## Crx (Cone-rod homeobox protein), Mus musculus

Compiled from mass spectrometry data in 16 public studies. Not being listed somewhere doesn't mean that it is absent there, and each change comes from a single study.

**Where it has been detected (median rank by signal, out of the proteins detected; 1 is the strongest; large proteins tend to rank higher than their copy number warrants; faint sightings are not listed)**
- rod photoreceptors [rank 230 of 1100 (1 study)]
- neural retina [rank 890 of 6200 (2 studies, 620 to 1200)]
- retina [rank 840 of 4400 (13 studies, middle half 790 to 1100)]
- cone photoreceptors [rank 460 of 1100 (1 study)]

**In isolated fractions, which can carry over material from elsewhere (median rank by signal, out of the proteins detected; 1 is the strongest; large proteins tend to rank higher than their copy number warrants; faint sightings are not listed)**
- retina outer nuclear layer, outer nuclear layer [rank 720 of 3200 (1 study)]

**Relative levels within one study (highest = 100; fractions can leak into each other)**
- rod photoreceptors 100, cone photoreceptors 47, retina 23

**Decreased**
- rd10 (vehicle-treated) vs normal C57BL/6J, in neural retina of mice at postnatal day 18: 1.5x (n=4)
- rd10 retinal degeneration vs wild type, both dark-reared, in retina of dark-reared C57BL/6J mice at about postnatal day 37: 1.6x (n=4)

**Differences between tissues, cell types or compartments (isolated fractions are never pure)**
- outer nuclear layer vs photoreceptor segments, in control mice, in Mus musculus: 5.9x higher (n=6)